== Os06g0214850 protein (Os06g0214850), Oryza sativa ==

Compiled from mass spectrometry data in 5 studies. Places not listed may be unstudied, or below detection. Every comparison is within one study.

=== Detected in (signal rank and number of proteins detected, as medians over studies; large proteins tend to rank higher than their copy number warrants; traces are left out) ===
* shoot (Oryza sativa with Rhizoctonia solani) [#610 of 4300 (1 study)]
* shoot [#640 of 4300 (1 study)]
* leaf [#1200 of 7500 (3 studies, 730 to 1800)]
* seedling [#1100 of 4200 (1 study)]
* seed [#3500 of 6000 (1 study)]

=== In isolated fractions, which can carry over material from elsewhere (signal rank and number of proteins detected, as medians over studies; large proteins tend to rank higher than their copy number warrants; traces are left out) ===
* shoot, extracellular vesicles [#980 of 3900 (1 study)]

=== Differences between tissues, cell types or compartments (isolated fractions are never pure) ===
* Oryza sativa | seed vs leaf | 4.5-fold lower (n=3)